== Os02g0141300 (GHMP kinase-like protein) in Oryza sativa ==

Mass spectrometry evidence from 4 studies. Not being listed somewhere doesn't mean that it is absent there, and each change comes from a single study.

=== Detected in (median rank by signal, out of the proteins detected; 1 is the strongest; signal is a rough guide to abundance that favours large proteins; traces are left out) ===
- seedling; rank 2100 of 4200 (1 study)
- leaf; rank 2900 of 7500 (3 studies, 2100 to 3600)
- seed; rank 2900 of 6000 (1 study)

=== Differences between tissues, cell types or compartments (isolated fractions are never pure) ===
- seed vs leaf — Oryza sativa — 1.7x lower (n=3)